**Plasmodium falciparum PF3D7_0702400 – Small exported membrane protein 1**

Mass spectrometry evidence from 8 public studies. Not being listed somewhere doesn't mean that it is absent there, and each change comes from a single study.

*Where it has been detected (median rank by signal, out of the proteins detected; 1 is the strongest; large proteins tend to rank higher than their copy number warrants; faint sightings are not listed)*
  gametocytes — #100 of 4300 (1 study)
  asexual blood stage (Plasmodium falciparum with Homo sapiens) — #120 of 5900 (1 study)
  cultured cells — #130 of 3500 (3 studies, 73 to 420)
  cultured cells (Plasmodium falciparum with Homo sapiens) — #610 of 2500 (1 study)
  stage V gametocytes — #590 of 2300 (1 study)

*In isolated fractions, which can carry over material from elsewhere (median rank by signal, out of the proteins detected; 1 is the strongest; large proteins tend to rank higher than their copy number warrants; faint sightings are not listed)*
  gametocytes, 45-60% sucrose fraction — #280 of 1700 (1 study)
  gametocytes, 35-45% sucrose fraction — #340 of 1700 (1 study)
  gametocytes, 25-35% sucrose fraction — #430 of 1600 (1 study)

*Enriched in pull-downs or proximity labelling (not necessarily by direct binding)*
  probe 1590 pull-down vs DMSO control [probe pull-downs from saponin-freed Plasmodium falciparum 3D7 blood-stage parasites]: quantified only in probe 1590 (n=3)
  probe 1591 pull-down vs DMSO control [probe pull-downs from saponin-freed Plasmodium falciparum 3D7 blood-stage parasites]: quantified only in probe 1591 (n=3)